**SH3D21 SH3 domain containing 21, Sus scrofa [A0A287ADG7]**

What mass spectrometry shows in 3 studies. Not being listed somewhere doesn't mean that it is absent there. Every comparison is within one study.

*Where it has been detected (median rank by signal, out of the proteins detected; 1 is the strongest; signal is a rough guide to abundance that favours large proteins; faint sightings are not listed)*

* pancreatic ductal organoids; rank 1000 of 8300 (1 study)
* sperm; rank 1100 of 1800 (1 study)
* sperm; rank 1200 of 1700 (1 study)